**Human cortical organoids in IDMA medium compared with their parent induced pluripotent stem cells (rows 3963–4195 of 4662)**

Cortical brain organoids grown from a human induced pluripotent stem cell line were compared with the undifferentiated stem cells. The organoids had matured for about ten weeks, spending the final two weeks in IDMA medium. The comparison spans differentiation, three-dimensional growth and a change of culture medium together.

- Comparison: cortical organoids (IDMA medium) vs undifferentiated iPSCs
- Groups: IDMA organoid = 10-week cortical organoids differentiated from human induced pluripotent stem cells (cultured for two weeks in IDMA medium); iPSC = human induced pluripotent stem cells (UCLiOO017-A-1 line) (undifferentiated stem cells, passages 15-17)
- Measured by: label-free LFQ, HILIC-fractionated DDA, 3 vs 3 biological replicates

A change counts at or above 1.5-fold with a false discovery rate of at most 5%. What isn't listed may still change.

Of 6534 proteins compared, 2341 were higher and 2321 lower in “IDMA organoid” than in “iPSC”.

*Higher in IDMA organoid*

| Gene | Accession | Protein name | Fold change | Same direction in |
| --- | --- | --- | --- | --- |
| USP11 | P51784 | Ubiquitin carboxyl-terminal hydrolase 11 | 2-fold | 3/3 |
| ARVCF | O00192 | Splicing regulator ARVCF | 2-fold | 3/3 |
| ECHS1 | P30084 | Enoyl-CoA hydratase, mitochondrial | 2-fold | 3/3 |
| C2CD5 | Q86YS7 | C2 domain-containing protein 5 | 2-fold | 3/3 |
| NF1 | P21359 | Neurofibromin | 2-fold | 3/3 |
| FAM234B | A2RU67 | Protein FAM234B | 2-fold | 3/3 |
| PPP1R18 | Q6NYC8 | Phostensin | 2-fold | 3/3 |
| DYRK1A | Q13627 | Dual specificity tyrosine-phosphorylation-regulated kinase 1A | 2-fold | 3/3 |
| TRAF2 | Q12933 | TNF receptor-associated factor 2 | 2-fold | 3/3 |
| C5orf24 | Q7Z6I8 | UPF0461 protein C5orf24 | 2-fold | 3/3 |
| LARP6 | Q9BRS8 | La-related protein 6 | 2-fold | 3/3 |
| PFKL | P17858 | ATP-dependent 6-phosphofructokinase, liver type | 2-fold | 3/3 |
| PDZD8 | Q8NEN9 | PDZ domain-containing protein 8 | 2-fold | 3/3 |
| SPTAN1 | Q13813 | Spectrin alpha chain, non-erythrocytic 1 | 2-fold | 3/3 |
| BLMH | Q13867 | Bleomycin hydrolase | 2-fold | 3/3 |
| WDFY3 | Q8IZQ1 | WD repeat and FYVE domain-containing protein 3 | 2-fold | 3/3 |
| THTPA | Q9BU02 | Thiamine-triphosphatase | 2-fold | 3/3 |
| IFT27 | Q9BW83 | Intraflagellar transport protein 27 homolog | 2-fold | 3/3 |
| ABRAXAS2 | Q15018 | BRISC complex subunit Abraxas 2 | 2-fold | 3/3 |
| HSPA1B/HSPA1A | P0DMV9 | Heat shock 70 kDa protein 1B | 2-fold | 3/3 |
| SSBP3 | Q9BWW4 | Single-stranded DNA-binding protein 3 | 2-fold | 3/3 |
| JMY | Q8N9B5 | Junction-mediating and -regulatory protein | 2-fold | 3/3 |
| SARS1 | P49591 | Serine--tRNA ligase, cytoplasmic | 2-fold | 3/3 |
| PTPRJ | Q12913 | Receptor-type tyrosine-protein phosphatase eta | 2-fold | 3/3 |
| ETFB | P38117 | Electron transfer flavoprotein subunit beta | 2-fold | 3/3 |
| PPCS | Q9HAB8 | Phosphopantothenate--cysteine ligase | 2-fold | 3/3 |
| FAM177A1 | Q8N128 | Protein FAM177A1 | 2-fold | 3/3 |
| SEPSECS | Q9HD40 | O-phosphoseryl-tRNA(Sec) selenium transferase | 2-fold | 3/3 |
| TMED10 | P49755 | Transmembrane emp24 domain-containing protein 10 | 2-fold | 3/3 |
| FTO | Q9C0B1 | Alpha-ketoglutarate-dependent dioxygenase FTO | 2-fold | 3/3 |
| GSTO1 | P78417 | Glutathione S-transferase omega-1 | 2-fold | 3/3 |
| CKMT1A | P12532 | Creatine kinase U-type, mitochondrial | 2-fold | 3/3 |
| COX4I1 | P13073 | Cytochrome c oxidase subunit 4 isoform 1, mitochondrial | 2-fold | 3/3 |
| CRK | P46108 | Adapter molecule crk | 2-fold | 3/3 |
| HMGCS1 | Q01581 | Hydroxymethylglutaryl-CoA synthase, cytoplasmic | 2-fold | 3/3 |
| HS2ST1 | Q7LGA3 | Heparan sulfate 2-O-sulfotransferase 1 | 2-fold | 3/3 |
| CKAP5 | Q14008 | Cytoskeleton-associated protein 5 | 2-fold | 3/3 |
| UQCRB | P14927 | Cytochrome b-c1 complex subunit 7 | 2-fold | 3/3 |
| LMAN2L | Q9H0V9 | VIP36-like protein | 1.9-fold | 3/3 |
| SELENOT | P62341 | Thioredoxin reductase-like selenoprotein T | 1.9-fold | 2/2 |
| CAB39 | Q9Y376 | Calcium-binding protein 39 | 1.9-fold | 3/3 |
| SOX11 | P35716 | Transcription factor SOX-11 | 1.9-fold | 3/3 |
| GSR | P00390 | Glutathione reductase, mitochondrial | 1.9-fold | 3/3 |
| MAP2K6 | P52564 | Dual specificity mitogen-activated protein kinase kinase 6 | 1.9-fold | 3/3 |
| ALDH3A2 | P51648 | Aldehyde dehydrogenase family 3 member A2 | 1.9-fold | 3/3 |
| NCEH1 | Q6PIU2 | Neutral cholesterol ester hydrolase 1 | 1.9-fold | 3/3 |
| HNRNPUL2 | Q1KMD3 | Heterogeneous nuclear ribonucleoprotein U-like protein 2 | 1.9-fold | 3/3 |
| ATP5F1B | P06576 | ATP synthase F(1) complex subunit beta, mitochondrial | 1.9-fold | 3/3 |
| ACTR3 | P61158 | Actin-related protein 3 | 1.9-fold | 3/3 |
| SORBS2 | O94875 | Sorbin and SH3 domain-containing protein 2 | 1.9-fold | 3/3 |
| FBXW11 | Q9UKB1 | F-box/WD repeat-containing protein 11 | 1.9-fold | 3/3 |
| ARMC1 | Q9NVT9 | Armadillo repeat-containing protein 1 | 1.9-fold | 3/3 |
| OTUB1 | Q96FW1 | Ubiquitin thioesterase OTUB1 | 1.9-fold | 3/3 |
| PCCA | P05165 | Propionyl-CoA carboxylase alpha chain, mitochondrial | 1.9-fold | 3/3 |
| PREPL | Q4J6C6 | Prolyl endopeptidase-like | 1.9-fold | 3/3 |
| ECI2 | O75521 | Enoyl-CoA delta isomerase 2 | 1.9-fold | 3/3 |
| MPZL1 | O95297 | Myelin protein zero-like protein 1 | 1.9-fold | 3/3 |
| MPI | P34949 | Mannose-6-phosphate isomerase | 1.9-fold | 3/3 |
| AKAP9 | Q99996 | A-kinase anchor protein 9 | 1.9-fold | 3/3 |
| RAD23B | P54727 | UV excision repair protein RAD23 homolog B | 1.9-fold | 3/3 |
| HADHB | P55084 | Trifunctional enzyme subunit beta, mitochondrial | 1.9-fold | 3/3 |
| NCSTN | Q92542 | Nicastrin | 1.9-fold | 3/3 |
| LDB1 | Q86U70 | LIM domain-binding protein 1 | 1.9-fold | 3/3 |
| TCEAL4 | Q96EI5 | Transcription elongation factor A protein-like 4 | 1.9-fold | 3/3 |
| ATP6V1F | Q16864 | V-type proton ATPase subunit F | 1.9-fold | 3/3 |
| VPS39 | Q96JC1 | Vam6/Vps39-like protein | 1.9-fold | 3/3 |
| ST13/ST13P5 | P50502 | Hsc70-interacting protein | 1.9-fold | 3/3 |
| CLASP1 | Q7Z460 | CLIP-associating protein 1 | 1.9-fold | 3/3 |
| WBP2 | Q969T9 | WW domain-binding protein 2 | 1.9-fold | 3/3 |
| DNAJC11 | Q9NVH1 | DnaJ homolog subfamily C member 11 | 1.9-fold | 3/3 |
| VTI1B | Q9UEU0 | Vesicle transport through interaction with t-SNAREs homolog 1B | 1.9-fold | 3/3 |
| IMPA1 | P29218 | Inositol monophosphatase 1 | 1.9-fold | 3/3 |
| SHANK2 | Q9UPX8 | SH3 and multiple ankyrin repeat domains protein 2 | 1.9-fold | 3/3 |
| BROX | Q5VW32 | BRO1 domain-containing protein BROX | 1.9-fold | 3/3 |
| BNIP1 | Q12981 | Vesicle transport protein SEC20 | 1.9-fold | 3/3 |
| KYAT1 | Q16773 | Kynurenine--oxoglutarate transaminase 1 | 1.9-fold | 3/3 |
| GIT2 | Q14161 | ARF GTPase-activating protein GIT2 | 1.9-fold | 3/3 |
| UBA6 | A0AVT1 | Ubiquitin-like modifier-activating enzyme 6 | 1.9-fold | 3/3 |
| ZYG11B | Q9C0D3 | Protein zyg-11 homolog B | 1.9-fold | 3/3 |
| HTRA2 | O43464 | Serine protease HTRA2, mitochondrial | 1.9-fold | 3/3 |
| PHF6 | Q8IWS0 | PHD finger protein 6 | 1.9-fold | 3/3 |
| PRPS1 | P60891 | Ribose-phosphate pyrophosphokinase 1 | 1.9-fold | 3/3 |
| BRCC3 | P46736 | Lys-63-specific deubiquitinase BRCC36 | 1.9-fold | 3/3 |
| NEU3 | Q9UQ49 | Sialidase-3 | 1.9-fold | 3/3 |
| FIBP | O43427 | Acidic fibroblast growth factor intracellular-binding protein | 1.9-fold | 3/3 |
| DNAJB1 | P25685 | DnaJ homolog subfamily B member 1 | 1.9-fold | 3/3 |
| PEBP1 | P30086 | Phosphatidylethanolamine-binding protein 1 | 1.9-fold | 3/3 |
| ACTB | P60709 | Actin, cytoplasmic 1 | 1.9-fold | 3/3 |
| ODR4 | Q5SWX8 | Protein odr-4 homolog | 1.9-fold | 3/3 |
| GOLGA7 | Q7Z5G4 | Golgin subfamily A member 7 | 1.9-fold | 3/3 |
| NDUFS4 | O43181 | NADH dehydrogenase [ubiquinone] iron-sulfur protein 4, mitochondrial | 1.9-fold | 3/3 |
| FGD4 | Q96M96 | FYVE, RhoGEF and PH domain-containing protein 4 | 1.9-fold | 3/3 |
| RCOR3 | Q9P2K3 | REST corepressor 3 | 1.9-fold | 3/3 |
| HNRNPH3 | P31942 | Heterogeneous nuclear ribonucleoprotein H3 | 1.9-fold | 3/3 |
| GOPC | Q9HD26 | Golgi-associated PDZ and coiled-coil motif-containing protein | 1.9-fold | 3/3 |
| MMP15 | P51511 | Matrix metalloproteinase-15 | 1.9-fold | 3/3 |
| FKBP1B | P68106 | Peptidyl-prolyl cis-trans isomerase FKBP1B | 1.9-fold | 3/3 |
| MYO6 | Q9UM54 | Unconventional myosin-VI | 1.9-fold | 3/3 |
| AHCYL1 | O43865 | S-adenosylhomocysteine hydrolase-like protein 1 | 1.9-fold | 3/3 |
| LMTK2 | Q8IWU2 | Serine/threonine-protein kinase LMTK2 | 1.9-fold | 3/3 |
| TMEM43 | Q9BTV4 | Transmembrane protein 43 | 1.9-fold | 3/3 |
| ABCD3 | P28288 | ATP-binding cassette sub-family D member 3 | 1.9-fold | 3/3 |
| EEFSEC | P57772 | Selenocysteine-specific elongation factor | 1.9-fold | 3/3 |
| PEX14 | O75381 | Peroxisomal membrane protein PEX14 | 1.9-fold | 3/3 |
| COG1 | Q8WTW3 | Conserved oligomeric Golgi complex subunit 1 | 1.9-fold | 3/3 |
| PLD3 | Q8IV08 | 5'-3' exonuclease PLD3 | 1.9-fold | 3/3 |
| PPP2CB | P62714 | Serine/threonine-protein phosphatase 2A catalytic subunit beta isoform | 1.9-fold | 3/3 |
| FLOT1 | O75955 | Flotillin-1 | 1.9-fold | 3/3 |
| VCPIP1 | Q96JH7 | Deubiquitinating protein VCPIP1 | 1.9-fold | 3/3 |
| MOCS2 | O96007 | Molybdopterin synthase catalytic subunit | 1.9-fold | 3/3 |
| RAB8B | Q92930 | Ras-related protein Rab-8B | 1.9-fold | 3/3 |
| GALE | Q14376 | UDP-glucose 4-epimerase | 1.9-fold | 3/3 |
| PTBP2 | Q9UKA9 | Polypyrimidine tract-binding protein 2 | 1.8-fold | 3/3 |
| CDC42BPA | Q5VT25 | Serine/threonine-protein kinase MRCK alpha | 1.8-fold | 3/3 |
| HSD17B10 | Q99714 | 3-hydroxyacyl-CoA dehydrogenase type-2 | 1.8-fold | 3/3 |
| NPEPPS | P55786 | Puromycin-sensitive aminopeptidase | 1.8-fold | 3/3 |
| VBP1 | P61758 | Prefoldin subunit 3 | 1.8-fold | 3/3 |

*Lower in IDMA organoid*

| Symbol | Accession | Description | Fold change | Same direction in |
| --- | --- | --- | --- | --- |
| CDC37 | Q16543 | Hsp90 co-chaperone Cdc37 | 2-fold | 3/3 |
| GLDC | P23378 | Glycine dehydrogenase (decarboxylating), mitochondrial | 2-fold | 3/3 |
| RPS4X/RPS4Y2 | P62701 | Small ribosomal subunit protein eS4, X isoform | 2-fold | 3/3 |
| SMARCA1 | P28370 | SWI/SNF-related matrix-associated actin-dependent regulator of chromatin subfamily A member 1 | 2-fold | 3/3 |
| PFKFB3 | Q16875 | 6-phosphofructo-2-kinase/fructose-2,6-bisphosphatase 3 | 2-fold | 2/2 |
| ANTXR1 | Q9H6X2 | Anthrax toxin receptor 1 | 2-fold | 3/3 |
| TPP2 | P29144 | Tripeptidyl-peptidase 2 | 2-fold | 3/3 |
| GALM | Q96C23 | Galactose mutarotase | 2-fold | 3/3 |
| BAZ1B | Q9UIG0 | Tyrosine-protein kinase BAZ1B | 2-fold | 3/3 |
| ATN1 | P54259 | Atrophin-1 | 2-fold | 3/3 |
| SLTM | Q9NWH9 | SAFB-like transcription modulator | 2-fold | 3/3 |
| KCTD10 | Q9H3F6 | BTB/POZ domain-containing adapter for CUL3-mediated RhoA degradation protein 3 | 2-fold | 3/3 |
| RPL21 | P46778 | Large ribosomal subunit protein eL21 | 2-fold | 3/3 |
| ARMC6 | Q6NXE6 | Armadillo repeat-containing protein 6 | 2-fold | 3/3 |
| UXS1 | Q8NBZ7 | UDP-glucuronic acid decarboxylase 1 | 2-fold | 3/3 |
| API5 | Q9BZZ5 | Apoptosis inhibitor 5 | 2-fold | 3/3 |
| CDK11B | P21127 | Cyclin-dependent kinase 11B | 2-fold | 3/3 |
| GEMIN6 | Q8WXD5 | Gem-associated protein 6 | 2-fold | 3/3 |
| PRCC | Q92733 | Proline-rich protein PRCC | 2-fold | 3/3 |
| EPRS1 | P07814 | Bifunctional glutamate/proline--tRNA ligase | 2-fold | 3/3 |
| PHF10 | Q8WUB8 | PHD finger protein 10 | 2-fold | 3/3 |
| MIX23 | Q4VC31 | Protein MIX23 | 2-fold | 3/3 |
| CPD | O75976 | Carboxypeptidase D | 2-fold | 3/3 |
| INTS5 | Q6P9B9 | Integrator complex subunit 5 | 2-fold | 3/3 |
| MEMO1 | Q9Y316 | Protein MEMO1 | 2-fold | 3/3 |
| XRCC4 | Q13426 | DNA repair protein XRCC4 | 2-fold | 3/3 |
| MIA2 | Q96PC5 | Melanoma inhibitory activity protein 2 | 2-fold | 3/3 |
| PRMT1 | Q99873 | Protein arginine N-methyltransferase 1 | 2-fold | 3/3 |
| UBAP2L | Q14157 | Ubiquitin-associated protein 2-like | 2-fold | 3/3 |
| RPS5 | P46782 | Small ribosomal subunit protein uS7 | 2-fold | 3/3 |
| ADA | P00813 | Adenosine deaminase | 2-fold | 3/3 |
| LARS1 | Q9P2J5 | Leucine--tRNA ligase, cytoplasmic | 2-fold | 3/3 |
| EXOSC4 | Q9NPD3 | Exosome complex component RRP41 | 2-fold | 3/3 |
| PSMA2 | P25787 | Proteasome subunit alpha type-2 | 2-fold | 3/3 |
| FAM193A | P78312 | Protein FAM193A | 2-fold | 3/3 |
| UBXN7 | O94888 | UBX domain-containing protein 7 | 1.9-fold | 3/3 |
| SMARCD1 | Q96GM5 | SWI/SNF-related matrix-associated actin-dependent regulator of chromatin subfamily D member 1 | 1.9-fold | 3/3 |
| LARP1 | Q6PKG0 | La-related protein 1 | 1.9-fold | 3/3 |
| PRPF3 | O43395 | U4/U6 small nuclear ribonucleoprotein Prp3 | 1.9-fold | 3/3 |
| HSP90AB2P | Q58FF8 | Putative heat shock protein HSP 90-beta 2 | 1.9-fold | 3/3 |
| AAMDC | Q9H7C9 | Mth938 domain-containing protein | 1.9-fold | 3/3 |
| IPO11 | Q9UI26 | Importin-11 | 1.9-fold | 3/3 |
| MAT2B | Q9NZL9 | Methionine adenosyltransferase 2 subunit beta | 1.9-fold | 3/3 |
| MRPL43 | Q8N983 | Large ribosomal subunit protein mL43 | 1.9-fold | 3/3 |
| PIH1D1 | Q9NWS0 | PIH1 domain-containing protein 1 | 1.9-fold | 3/3 |
| SEC23B | Q15437 | Protein transport protein Sec23B | 1.9-fold | 3/3 |
| HNRNPA3 | P51991 | Heterogeneous nuclear ribonucleoprotein A3 | 1.9-fold | 3/3 |
| ASPSCR1 | Q9BZE9 | Tether containing UBX domain for GLUT4 | 1.9-fold | 3/3 |
| TUBGCP4 | Q9UGJ1 | Gamma-tubulin complex component 4 | 1.9-fold | 3/3 |
| VIRMA | Q69YN4 | Protein virilizer homolog | 1.9-fold | 3/3 |
| MED14 | O60244 | Mediator of RNA polymerase II transcription subunit 14 | 1.9-fold | 3/3 |
| DNAJC8 | O75937 | DnaJ homolog subfamily C member 8 | 1.9-fold | 3/3 |
| WFS1 | O76024 | Wolframin | 1.9-fold | 3/3 |
| SH3PXD2B | A1X283 | SH3 and PX domain-containing protein 2B | 1.9-fold | 3/3 |
| PPIL2 | Q13356 | RING-type E3 ubiquitin-protein ligase PPIL2 | 1.9-fold | 3/3 |
| PDLIM4 | P50479 | PDZ and LIM domain protein 4 | 1.9-fold | 2/2 |
| TCERG1 | O14776 | Transcription elongation regulator 1 | 1.9-fold | 3/3 |
| PPIE | Q9UNP9 | Peptidyl-prolyl cis-trans isomerase E | 1.9-fold | 3/3 |
| MRPL58 | Q14197 | Large ribosomal subunit protein mL62 | 1.9-fold | 3/3 |
| PRKCD | Q05655 | Protein kinase C delta type | 1.9-fold | 3/3 |
| PLRG1 | O43660 | Pleiotropic regulator 1 | 1.9-fold | 3/3 |
| SARNP | P82979 | SAP domain-containing ribonucleoprotein | 1.9-fold | 3/3 |
| SLC4A7 | Q9Y6M7 | Sodium bicarbonate cotransporter 3 | 1.9-fold | 3/3 |
| PABPC4 | Q13310 | Polyadenylate-binding protein 4 | 1.9-fold | 3/3 |
| LMAN1 | P49257 | Protein ERGIC-53 | 1.9-fold | 3/3 |
| PTOV1 | Q86YD1 | Prostate tumor-overexpressed gene 1 protein | 1.9-fold | 3/3 |
| GLRX3 | O76003 | Glutaredoxin-3 | 1.9-fold | 3/3 |
| SLC6A6 | P31641 | Sodium- and chloride-dependent taurine transporter | 1.9-fold | 2/2 |
| PTRH2 | Q9Y3E5 | Peptidyl-tRNA hydrolase 2, mitochondrial | 1.9-fold | 3/3 |
| YTHDF2 | Q9Y5A9 | YTH domain-containing family protein 2 | 1.9-fold | 3/3 |
| CDC16 | Q13042 | Cell division cycle protein 16 homolog | 1.9-fold | 3/3 |
| FLCN | Q8NFG4 | Folliculin | 1.9-fold | 3/3 |
| DRG1 | Q9Y295 | Developmentally-regulated GTP-binding protein 1 | 1.9-fold | 3/3 |
| GLMN | Q92990 | Glomulin | 1.9-fold | 3/3 |
| NUP205 | Q92621 | Nuclear pore complex protein Nup205 | 1.9-fold | 3/3 |
| PRDX6 | P30041 | Peroxiredoxin-6 | 1.9-fold | 3/3 |
| RNF2 | Q99496 | E3 ubiquitin-protein ligase RING2 | 1.9-fold | 3/3 |
| CLTA | P09496 | Clathrin light chain A | 1.9-fold | 3/3 |
| SKP1 | P63208 | S-phase kinase-associated protein 1 | 1.9-fold | 3/3 |
| MED27 | Q6P2C8 | Mediator of RNA polymerase II transcription subunit 27 | 1.9-fold | 3/3 |
| SYMPK | Q92797 | Symplekin | 1.9-fold | 3/3 |
| BRAP | Q7Z569 | BRCA1-associated protein | 1.9-fold | 3/3 |
| PPAT | Q06203 | Amidophosphoribosyltransferase | 1.9-fold | 3/3 |
| PYCR1 | P32322 | Pyrroline-5-carboxylate reductase 1, mitochondrial | 1.9-fold | 3/3 |
| CFDP1 | Q9UEE9 | Craniofacial development protein 1 | 1.9-fold | 3/3 |
| TXNDC17 | Q9BRA2 | Thioredoxin domain-containing protein 17 | 1.9-fold | 3/3 |
| NUP210 | Q8TEM1 | Nuclear pore membrane glycoprotein 210 | 1.9-fold | 3/3 |
| HSPA9 | P38646 | Stress-70 protein, mitochondrial | 1.9-fold | 3/3 |
| SMPD4 | Q9NXE4 | Sphingomyelin phosphodiesterase 4 | 1.9-fold | 3/3 |
| PGGT1B | P53609 | Geranylgeranyl transferase type-1 subunit beta | 1.9-fold | 3/3 |
| TPMT | P51580 | Thiopurine S-methyltransferase | 1.9-fold | 3/3 |
| CBL | P22681 | E3 ubiquitin-protein ligase CBL | 1.9-fold | 3/3 |
| SRPRB | Q9Y5M8 | Signal recognition particle receptor subunit beta | 1.9-fold | 3/3 |
| TRIOBP | Q9H2D6 | TRIO and F-actin-binding protein | 1.9-fold | 3/3 |
| PML | P29590 | Protein PML | 1.9-fold | 3/3 |
| RNF40 | O75150 | E3 ubiquitin-protein ligase BRE1B | 1.9-fold | 3/3 |
| TAP1 | Q03518 | Antigen peptide transporter 1 | 1.9-fold | 2/2 |
| FLNC | Q14315 | Filamin-C | 1.9-fold | 3/3 |
| PNPT1 | Q8TCS8 | Polyribonucleotide nucleotidyltransferase 1, mitochondrial | 1.9-fold | 3/3 |
| CCDC12 | Q8WUD4 | Coiled-coil domain-containing protein 12 | 1.9-fold | 3/3 |
| ELP3 | Q9H9T3 | Elongator complex protein 3 | 1.8-fold | 3/3 |
| LTN1 | O94822 | E3 ubiquitin-protein ligase listerin | 1.8-fold | 3/3 |
| MOB1B/MOB1A | Q7L9L4 | MOB kinase activator 1B | 1.8-fold | 3/3 |
| ERP29 | P30040 | Endoplasmic reticulum resident protein 29 | 1.8-fold | 3/3 |
| ACIN1 | S4R3H4 | Apoptotic chromatin condensation inducer 1 | 1.8-fold | 3/3 |
| FAM50A | Q14320 | Protein FAM50A | 1.8-fold | 3/3 |
| WAC | Q9BTA9 | WW domain-containing adapter protein with coiled-coil | 1.8-fold | 3/3 |
| PRKCI | P41743 | Protein kinase C iota type | 1.8-fold | 3/3 |
| PPP1R14B | Q96C90 | Protein phosphatase 1 regulatory subunit 14B | 1.8-fold | 3/3 |
| SF3B2 | Q13435 | Splicing factor 3B subunit 2 | 1.8-fold | 3/3 |
| USP10 | Q14694 | Ubiquitin carboxyl-terminal hydrolase 10 | 1.8-fold | 3/3 |
| SLC27A3 | Q5K4L6 | Long-chain fatty acid transport protein 3 | 1.8-fold | 3/3 |
| DVL2 | O14641 | Segment polarity protein dishevelled homolog DVL-2 | 1.8-fold | 3/3 |
| PARP1 | P09874 | Poly [ADP-ribose] polymerase 1 | 1.8-fold | 3/3 |
| LAP3 | P28838 | Cytosol aminopeptidase | 1.8-fold | 3/3 |
| GPC4 | O75487 | Glypican-4 | 1.8-fold | 3/3 |